**NID2 (Nidogen 2) in Felis catus**

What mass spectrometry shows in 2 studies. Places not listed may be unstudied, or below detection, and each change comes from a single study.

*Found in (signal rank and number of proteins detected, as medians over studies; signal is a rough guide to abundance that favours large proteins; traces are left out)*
- adipose tissue: #130 of 350 (1 study)
- connective tissue: #800 of 1800 (1 study)
- blood serum: #800 of 1600 (1 study)
- skeletal muscle: #1400 of 2100 (1 study)